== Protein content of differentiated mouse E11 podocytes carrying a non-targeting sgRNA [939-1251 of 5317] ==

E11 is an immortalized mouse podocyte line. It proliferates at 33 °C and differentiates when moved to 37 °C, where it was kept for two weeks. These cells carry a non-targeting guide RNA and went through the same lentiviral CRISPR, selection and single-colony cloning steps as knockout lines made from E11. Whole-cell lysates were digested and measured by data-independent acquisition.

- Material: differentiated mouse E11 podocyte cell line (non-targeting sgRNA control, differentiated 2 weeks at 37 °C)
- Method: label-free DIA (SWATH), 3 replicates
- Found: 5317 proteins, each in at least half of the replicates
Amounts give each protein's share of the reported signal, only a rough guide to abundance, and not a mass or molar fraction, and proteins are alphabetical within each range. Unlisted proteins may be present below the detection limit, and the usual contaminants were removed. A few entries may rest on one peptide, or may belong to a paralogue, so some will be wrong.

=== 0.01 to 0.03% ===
- Abcb6 ATP-binding cassette sub-family B member 6
- Abcd3 ATP-binding cassette sub-family D member 3
- Abcf2 ATP-binding cassette sub-family F member 2
- Acaa1a 3-ketoacyl-CoA thiolase A, peroxisomal
- Acaa2 3-ketoacyl-CoA thiolase, mitochondrial
- Acadsb Short/branched chain specific acyl-CoA dehydrogenase, mitochondrial
- Acin1 Apoptotic chromatin condensation inducer in the nucleus
- Acly ATP-citrate synthase
- Acp1 Low molecular weight phosphotyrosine protein phosphatase
- Acsl1/Acsl5 Long-chain-fatty-acid--CoA ligase 1
- Adk Adenosine kinase
- Afap1 Actin filament-associated protein 1
- Ahsa1 Activator of 90 kDa heat shock protein ATPase homolog 1
- Akr1e2 1,5-anhydro-D-fructose reductase
- Alad Delta-aminolevulinic acid dehydratase
- Aldh4a1 Delta-1-pyrroline-5-carboxylate dehydrogenase, mitochondrial
- Aldh6a1 Methylmalonate-semialdehyde/malonate-semialdehyde dehydrogenase [acylating], mitochondrial
- Aldh9a1 4-trimethylaminobutyraldehyde dehydrogenase
- Anapc2 Anaphase-promoting complex subunit 2
- Ap2a2 AP-2 complex subunit alpha-2
- Ap3m1 AP-3 complex subunit mu-1
- Api5 Apoptosis inhibitor 5
- Apoo MICOS complex subunit Mic26
- Aprt Adenine phosphoribosyltransferase
- Arcn1 Coatomer subunit delta
- Arhgap1 Rho GTPase-activating protein 1
- Arl8b ADP-ribosylation factor-like protein 8B
- Arpc5l Actin-related protein 2/3 complex subunit 5-like protein
- Asah1 Acid ceramidase
- Atad1 Outer mitochondrial transmembrane helix translocase
- Atp6ap1 V-type proton ATPase subunit S1
- Atp6v0a1 V-type proton ATPase 116 kDa subunit a 1
- Atp6v1b2/Atp6v1b1 V-type proton ATPase subunit B, brain isoform
- Atp6v1e1 V-type proton ATPase subunit E 1
- Atxn2l Ataxin-2-like protein
- Bag6 Large proline-rich protein BAG6
- Bak1 Bcl-2 homologous antagonist/killer
- Baz2a Bromodomain adjacent to zinc finger domain protein 2A
- Bst1 ADP-ribosyl cyclase/cyclic ADP-ribose hydrolase 2
- Bub3 Mitotic checkpoint protein BUB3
- Capg Macrophage-capping protein
- Cast Calpastatin
- Cat Catalase
- Cav1 Caveolin-1
- Cavin2 Caveolae-associated protein 2
- Cbx3 Chromobox protein homolog 3
- Ccar1 Cell division cycle and apoptosis regulator protein 1
- Ccdc190 Coiled-coil domain-containing protein 190
- Cdc37 Hsp90 co-chaperone Cdc37
- Cdc5l Cell division cycle 5-like protein
- Cdipt CDP-diacylglycerol--inositol 3-phosphatidyltransferase
- Cers2 Ceramide synthase 2
- Cfl2 Cofilin-2
- Chchd3 MICOS complex subunit Mic19
- Chd4 Chromodomain-helicase-DNA-binding protein 4
- Clic4 Chloride intracellular channel protein 4
- Clint1 Clathrin interactor 1
- Cmpk1 UMP-CMP kinase
- Cndp2 Cytosolic non-specific dipeptidase
- Col4a5 Col4a5 protein
- Colgalt1 Procollagen galactosyltransferase 1
- Comt Catechol O-methyltransferase
- Copb2 Coatomer subunit beta'
- Cops6 COP9 signalosome complex subunit 6
- Cp Ceruloplasmin
- Cpd Carboxypeptidase D
- Cpox Oxygen-dependent coproporphyrinogen-III oxidase, mitochondrial
- Csnk2a1 Casein kinase II subunit alpha
- Ctbp1/Ctbp2 C-terminal-binding protein 1
- Ctnnb1 Catenin beta-1
- Ctnnd1 Catenin delta-1
- Ctps2/Ctps1 CTP synthase 2
- Ctsa Lysosomal protective protein
- Cxadr Coxsackievirus and adenovirus receptor homolog
- Dazap1 DAZ-associated protein 1
- Dbn1 Drebrin
- Ddah1 N(G),N(G)-dimethylarginine dimethylaminohydrolase 1
- Dek Protein DEK
- Dglucy D-glutamate cyclase, mitochondrial
- Dhx8/Dhx15 ATP-dependent RNA helicase DHX8
- Dkc1 H/ACA ribonucleoprotein complex subunit DKC1
- Dnaja1 DnaJ homolog subfamily A member 1
- Dnajb11 DnaJ homolog subfamily B member 11
- Dnm2 Dynamin-2
- Dpp3 Dipeptidyl peptidase 3
- Dpy30 Protein dpy-30 homolog
- Dpysl3 Dihydropyrimidinase-related protein 3
- Ehd1 EH domain-containing protein 1
- Ehd3/Ehd1 EH domain-containing protein 3
- Ehd4 EH domain-containing protein 4
- Eif1ax Eukaryotic translation initiation factor 1A, X-chromosomal
- Eif4e Eukaryotic translation initiation factor 4E
- Eif5 Eukaryotic translation initiation factor 5
- Eloc Elongin-C
- Emp3 Epithelial membrane protein 3
- Enpp5 Ectonucleotide pyrophosphatase/phosphodiesterase family member 5
- Epb41l3 Band 4.1-like protein 3
- Esyt2 Extended synaptotagmin-2
- Fads1 Acyl-CoA (8-3)-desaturase
- Fads2 Acyl-CoA 6-desaturase
- Faf2 FAS-associated factor 2
- Fech Ferrochelatase, mitochondrial
- Fen1 Flap endonuclease 1
- Fis1 Mitochondrial fission 1 protein
- Fkbp1a Peptidyl-prolyl cis-trans isomerase FKBP1A
- Fkbp4 Peptidyl-prolyl cis-trans isomerase FKBP4
- Gaa Lysosomal alpha-glucosidase
- Gfus GDP-L-fucose synthase
- Glg1 Golgi apparatus protein 1
- Gnas Guanine nucleotide-binding protein G(s) subunit alpha isoforms XLas
- Golt1b Vesicle transport protein GOT1B
- Gps1 COP9 signalosome complex subunit 1
- Grn Progranulin
- Gspt1 Eukaryotic peptide chain release factor GTP-binding subunit ERF3A
- Gsto1 Glutathione S-transferase omega-1
- Gtf2i General transcription factor II-I
- Hacd3 Very-long-chain (3R)-3-hydroxyacyl-CoA dehydratase 3
- Hdlbp Vigilin
- Hexa Beta-hexosaminidase subunit alpha
- Ift56 Intraflagellar transport protein 56
- Igfbp7 Insulin-like growth factor-binding protein 7
- Ilf3 Interleukin enhancer-binding factor 3
- Ilk Scaffold protein ILK
- Ilvbl 2-hydroxyacyl-CoA lyase 2
- Ipo7 Importin-7
- Irgm1 Immunity-related GTPase family M protein 1
- Isyna1 Inositol-3-phosphate synthase 1
- Itpr1 Inositol 1,4,5-trisphosphate-gated calcium channel ITPR1
- Lamtor1 Ragulator complex protein LAMTOR1
- Lamtor3 Ragulator complex protein LAMTOR3
- Letm1 Mitochondrial proton/calcium exchanger protein
- Lgmn Legumain
- Lin7c Protein lin-7 homolog C
- Lmnb2 Lamin-B2
- Lnpep Leucyl-cystinyl aminopeptidase
- Lpp Lipoma-preferred partner homolog
- Lsm2 U6 snRNA-associated Sm-like protein LSm2
- Lsm4 U6 snRNA-associated Sm-like protein LSm4
- Lsm7 U6 snRNA-associated Sm-like protein LSm7
- Lsm8 U6 snRNA-associated Sm-like protein LSm8
- Ly75 Lymphocyte antigen 75
- Map1lc3a/Map1lc3b Microtubule-associated protein 1 light chain 3 alpha
- Map4 Microtubule-associated protein 4
- Mapk1 Mitogen-activated protein kinase 1
- Marcks Myristoylated alanine-rich C-kinase substrate
- Mat2a S-adenosylmethionine synthase isoform type-2
- Mcm4 DNA replication licensing factor MCM4
- Mfge8 Lactadherin
- Mpc2 Mitochondrial pyruvate carrier 2
- Msi2 RNA-binding protein Musashi homolog 2
- Mthfd1 C-1-tetrahydrofolate synthase, cytoplasmic
- Mydgf Myeloid-derived growth factor
- Mylk Myosin light chain kinase, smooth muscle
- Mylk3 Myosin light chain kinase 3
- Myo6 Unconventional myosin-VI
- Nasp Nuclear autoantigenic sperm protein
- Ncstn Nicastrin
- Ndufa10 NADH dehydrogenase [ubiquinone] 1 alpha subcomplex subunit 10, mitochondrial
- Ndufa6 NADH dehydrogenase [ubiquinone] 1 alpha subcomplex subunit 6
- Ndufb10 NADH dehydrogenase [ubiquinone] 1 beta subcomplex subunit 10
- Ndufb11 NADH dehydrogenase [ubiquinone] 1 beta subcomplex subunit 11, mitochondrial
- Ndufb3 NADH dehydrogenase [ubiquinone] 1 beta subcomplex subunit 3
- Ndufb4 NADH dehydrogenase [ubiquinone] 1 beta subcomplex subunit 4
- Ndufb8 NADH dehydrogenase [ubiquinone] 1 beta subcomplex subunit 8, mitochondrial
- Ndufs2 NADH dehydrogenase [ubiquinone] iron-sulfur protein 2, mitochondrial
- Ndufs3 NADH dehydrogenase [ubiquinone] iron-sulfur protein 3, mitochondrial
- Ndufs4 NADH dehydrogenase [ubiquinone] iron-sulfur protein 4, mitochondrial
- Ndufs5 NADH dehydrogenase [ubiquinone] iron-sulfur protein 5
- Ndufs6 NADH dehydrogenase [ubiquinone] iron-sulfur protein 6, mitochondrial
- Ndufv1 NADH dehydrogenase [ubiquinone] flavoprotein 1, mitochondrial
- Ndufv2 NADH dehydrogenase [ubiquinone] flavoprotein 2, mitochondrial
- Nedd8 Ubiquitin-like protein NEDD8
- Nfu1 NFU1 iron-sulfur cluster scaffold homolog, mitochondrial
- Nherf1 Na(+)/H(+) exchange regulatory cofactor NHE-RF1
- Niban2 Protein Niban 2
- Nid2 Nidogen-2
- Npepps Puromycin-sensitive aminopeptidase
- Nptn Neuroplastin
- Nsfl1c NSFL1 cofactor p47
- Nsmce2 E3 SUMO-protein ligase NSE2
- Nucb1 Nucleobindin-1
- Nudc Nuclear migration protein nudC
- Nudt5 ADP-sugar pyrophosphatase
- Numa1 Nuclear mitotic apparatus protein 1
- Nup93 Nuclear pore complex protein Nup93
- Ociad1 OCIA domain-containing protein 1
- Pabpc4 Polyadenylate-binding protein
- Pabpn1 Polyadenylate-binding protein 2
- Pafah1b3 Platelet-activating factor acetylhydrolase IB subunit alpha1
- Pak2 Serine/threonine-protein kinase PAK 2
- Palm Paralemmin-1
- Parva Alpha-parvin
- Pck2 Phosphoenolpyruvate carboxykinase [GTP], mitochondrial
- Pcmt1 Protein-L-isoaspartate(D-aspartate) O-methyltransferase
- Pcnp PEST proteolytic signal-containing nuclear protein
- Pdcd6ip Programmed cell death 6-interacting protein
- Pfdn2 Prefoldin subunit 2
- Pgrmc2 Membrane-associated progesterone receptor component 2
- Phf5a PHD finger-like domain-containing protein 5A
- Pi4k2a Phosphatidylinositol 4-kinase type 2-alpha
- Plch1 1-phosphatidylinositol 4,5-bisphosphate phosphodiesterase eta-1
- Pld3 5'-3' exonuclease PLD3
- Plod1 Procollagen-lysine,2-oxoglutarate 5-dioxygenase 1
- Plod2 Procollagen-lysine,2-oxoglutarate 5-dioxygenase 2
- Plxnb2 Plexin-B2
- Pnpt1 Polyribonucleotide nucleotidyltransferase 1, mitochondrial
- Pofut2 GDP-fucose protein O-fucosyltransferase 2
- Prkar1a cAMP-dependent protein kinase type I-alpha regulatory subunit
- Psip1 PC4 and SFRS1-interacting protein
- Psmc6 26S proteasome regulatory subunit 10B
- Psmd1 26S proteasome non-ATPase regulatory subunit 1
- Psmd3 26S proteasome non-ATPase regulatory subunit 3
- Psmd4 26S proteasome non-ATPase regulatory subunit 4
- Psmd6 26S proteasome non-ATPase regulatory subunit 6
- Psme3 Proteasome activator complex subunit 3
- Ptk7 Inactive tyrosine-protein kinase 7
- Ptpn11 Tyrosine-protein phosphatase non-receptor type 11
- Pycr2 Pyrroline-5-carboxylate reductase 2
- Qars1 Glutamine--tRNA ligase
- Rab5a Ras-related protein Rab-5A
- Rad23a/Rad23b UV excision repair protein RAD23 homolog A
- Rangap1 Ran GTPase-activating protein 1
- Rap1b Ras-related protein Rap-1b
- Rap2b/Rap2a/Rap2c Ras-related protein Rap-2b
- Rbbp7 Histone-binding protein RBBP7
- Rbm14 RNA-binding protein 14
- Rcc2 Protein RCC2
- Rer1 Protein RER1
- Rfc5 Replication factor C subunit 5
- Rpl22l1 Ribosomal protein eL22-like 1
- Rpl36a Large ribosomal subunit protein eL42
- Rras2 Ras-related protein R-Ras2
- Ruvbl2 RuvB-like 2
- S100a4 Protein S100-A4
- Sae1 SUMO-activating enzyme subunit 1
- Sap18 Histone deacetylase complex subunit SAP18
- Sec62 Translocation protein SEC62
- Serpinb6b NK13
- Sf3a1 Splicing factor 3A subunit 1
- Sf3a3 Splicing factor 3A subunit 3
- Sfxn1 Sideroflexin-1
- Sgpl1 Sphingosine-1-phosphate lyase 1
- Sh3bgrl Adapter Sh3bgrl
- Slc12a2 Solute carrier family 12 member 2
- Slc25a1 Tricarboxylate transport protein, mitochondrial
- Slc25a13 Electrogenic aspartate/glutamate antiporter SLC25A13, mitochondrial
- Slc7a1 High affinity cationic amino acid transporter 1
- Smarcb1 SWI/SNF-related matrix-associated actin-dependent regulator of chromatin subfamily B member 1
- Smarcc1/Smarcc2 SWI/SNF complex subunit SMARCC1
- Smc1a Structural maintenance of chromosomes protein 1A
- Snrnp200 U5 small nuclear ribonucleoprotein 200 kDa helicase
- Snrnp40 U5 small nuclear ribonucleoprotein 40 kDa protein
- Snrpa1 U2 small nuclear ribonucleoprotein A'
- Snrpf Small nuclear ribonucleoprotein F
- Sntb2 Beta-2-syntrophin
- Snx12 Sorting nexin-12
- Snx2 Sorting nexin-2
- Sorbs2 Sorbin and SH3 domain-containing protein 2
- Spcs1 Signal peptidase complex subunit 1
- Spcs2 Signal peptidase complex subunit 2
- Src/Met/Mst1r/… Proto-oncogene tyrosine-protein kinase Src
- Sri Sorcin
- Srrm2 Serine/arginine repetitive matrix protein 2
- Srrt Serrate RNA effector molecule homolog
- Steap1 STEAP1 protein
- Steap2 Metalloreductase STEAP2
- Strap Serine-threonine kinase receptor-associated protein
- Stx12 Syntaxin-12
- Stx7 Syntaxin-7
- Sub1 Activated RNA polymerase II transcriptional coactivator p15
- Sypl1 Synaptophysin-like protein 1
- Taf15 TAF15 RNA polymerase II, TATA box binding protein (TBP)-associated factor
- Thbs1 Thrombospondin-1
- Tia1/Tial1 Cytotoxic granule associated RNA binding protein TIA1
- Timm8a1 Mitochondrial import inner membrane translocase subunit Tim8 A
- Timm8b Mitochondrial import inner membrane translocase subunit Tim8 B
- Tinagl1 Tubulointerstitial nephritis antigen-like
- Tmco1 Calcium load-activated calcium channel
- Tmed4 Transmembrane emp24 domain-containing protein 4
- Tmed5 Transmembrane emp24 domain-containing protein 5
- Tmed7 Transmembrane p24-trafficking protein 7
- Tmem14c Transmembrane protein 14C
- Tmem176b Transmembrane protein 176B
- Tmod3 Tropomodulin-3
- Tomm20 Mitochondrial import receptor subunit TOM20 homolog
- Tomm40 Mitochondrial import receptor subunit TOM40 homolog
- Tomm70 Mitochondrial import receptor subunit TOM70
- Top2a/Top2b DNA topoisomerase 2-alpha
- Tor1aip1 Torsin-1A-interacting protein 1
- Tpm2 Tropomyosin beta chain
- Tra2a Transformer-2 protein homolog alpha
- Trappc3 Trafficking protein particle complex subunit 3
- Tsc22d1 TSC22 domain family protein 1
- Tsfm Elongation factor Ts, mitochondrial
- Tspan3 Tetraspanin-3
- Twf1 Twinfilin-1
- Uba2 SUMO-activating enzyme subunit 2
- Ube2k Ubiquitin-conjugating enzyme E2 K
- Ube2l3 Ubiquitin-conjugating enzyme E2 L3
- Ube2m NEDD8-conjugating enzyme Ubc12
- Uchl1 Ubiquitin carboxyl-terminal hydrolase isozyme L1
- Ugdh UDP-glucose 6-dehydrogenase
- Upf1 Regulator of nonsense transcripts 1
- Uso1 General vesicular transport factor p115
- Utrn Utrophin
- Vmp1 Vacuole membrane protein 1
- Vta1 Vacuolar protein sorting-associated protein VTA1 homolog
- Vwa5a von Willebrand factor A domain-containing protein 5A
- Wars1 Tryptophan--tRNA ligase, cytoplasmic
- Wbp2 WW domain-binding protein 2
- Yars1 Tyrosine--tRNA ligase, cytoplasmic
- Zc2hc1a Zinc finger C2HC domain-containing protein 1A
- Zmpste24 CAAX prenyl protease 1 homolog